Title: RHTO_05176 – C-3 sterol dehydrogenase in Rhodotorula toruloides

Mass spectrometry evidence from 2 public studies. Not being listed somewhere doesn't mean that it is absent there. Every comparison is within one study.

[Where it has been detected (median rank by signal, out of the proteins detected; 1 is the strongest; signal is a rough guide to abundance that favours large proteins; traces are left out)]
- cultured cells	no. 910 of 3000 (2 studies, 900 to 930)

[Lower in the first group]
- 120 h stationary phase vs 48 h exponential phase, in Rhodotorula toruloides cells grown on xylose in batch bioreactors: 1.9-fold (n=3)
- 168 h late stationary phase vs 48 h exponential phase, in Rhodotorula toruloides cells grown on xylose in batch bioreactors: 1.7-fold (n=3)